# Human plasma lipids 2 hours after a control fat meal compared with fasting

Healthy adults ate a test meal made with a blend of corn, safflower, sunflower and olive oils. It served as the placebo arm of a crossover study of gamma-linolenic acid. Plasma lipids at 2 h were compared with those in the fasting sample from the same test day, using reversed-phase LC-MS in positive ion mode. Dietary fat is absorbed and enters the blood mainly as triacylglycerols carried in chylomicrons.

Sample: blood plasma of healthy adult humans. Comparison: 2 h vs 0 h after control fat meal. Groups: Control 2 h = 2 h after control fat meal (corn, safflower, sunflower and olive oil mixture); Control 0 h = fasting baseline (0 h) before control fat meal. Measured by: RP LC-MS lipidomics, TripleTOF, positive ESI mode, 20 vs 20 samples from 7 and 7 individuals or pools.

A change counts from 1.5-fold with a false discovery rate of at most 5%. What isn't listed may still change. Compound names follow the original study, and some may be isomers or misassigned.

Of 257 compounds compared, 38 were higher and none lower in “Control 2 h” than in “Control 0 h”.

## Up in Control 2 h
TG 42:2 | 170x
TG 42:1 | 77x
TG 44:2 | 45x
TG 40:1 | 33x
TG 48:5 | 28x
TG 48:4 | 27x
TG 40:0 | 24x
TG 42:3 | 24x
TG 46:2 | 18x
TG 42:0 | 17x
TG 44:1 | 17x
TG 46:4 | 16x
TG 46:3 | 15x
TG 44:0 | 14x
TG 59:3 | 14x
TG 48:3 | 11x
TG 46:1 | 11x
TG 59:2 | 9.7x
TG 60:3 | 8.9x
TG 58:2 | 8.8x
TG 58:3 | 8.6x
TG 58:1 | 7.8x
TG 56:1 | 7.2x
TG 60:2 | 6.5x
TG 57:1 | 6.3x
TG 50:6 | 6.1x
TG 60:4 | 5.6x
TG 56:2 | 5.5x
TG 60:1 | 4.3x
TG 48:2 | 3.8x
TG 57:2 | 3.7x
TG 46:5 | 3.6x
TG 54:1 | 3.3x
TG 54:5 | 3.3x
TG 54:4 | 3x
TG 56:3 | 2.6x
TG 54:2 | 2.6x
TG 54:3 | 2.5x

Triacylglycerols dominate the rises, consistent with chylomicron triglyceride entering the circulation after a fat load. The largest folds are in short total-chain species such as TG 42:2, TG 42:1 and TG 40:1, which are scarce at fasting. The oils do not supply chains this short, so these species likely come from other ingredients of the meal. The same species also rise after the borage oil meal, so the response belongs to the meal as a whole. The 20 samples per group come from 7 people tested on repeated days.